# Xylobiose

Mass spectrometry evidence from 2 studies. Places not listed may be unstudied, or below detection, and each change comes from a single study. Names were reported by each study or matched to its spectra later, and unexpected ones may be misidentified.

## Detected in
- colonized wood (Exidia glandulosa with Fagus sylvatica)  1 study
- cecal contents (Mus musculus)  1 study
- cecal contents (Mus musculus with Eggerthella lenta)  1 study
- large intestine contents (Mus musculus)  1 study
- large intestine contents (Mus musculus with Eggerthella lenta)  1 study
- small intestine contents (Mus musculus)  1 study
- small intestine contents (Mus musculus with Eggerthella lenta)  1 study